alaS – Alanine--tRNA ligase, Zymomonas mobilis [Q9RNN8]

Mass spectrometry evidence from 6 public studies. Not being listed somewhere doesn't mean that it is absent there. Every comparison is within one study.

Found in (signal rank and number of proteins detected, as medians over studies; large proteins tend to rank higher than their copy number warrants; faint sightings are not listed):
  cultured cells: #79 of 1500 (6 studies, 54 to 120)

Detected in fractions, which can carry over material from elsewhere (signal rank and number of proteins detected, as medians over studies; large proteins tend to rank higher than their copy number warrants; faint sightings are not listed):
  cultured cells, culture medium: #310 of 1200 (1 study)

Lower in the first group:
  aerobic vs anaerobic growth, rich medium, stationary phase — Zymomonas mobilis ZM4 cells grown in rich medium with glucose — 1.5-fold (n=3)
  0.15 M isobutanol vs untreated minimal medium — Zymomonas mobilis ZM4 cultures grown anaerobically — 1.5-fold (n=4)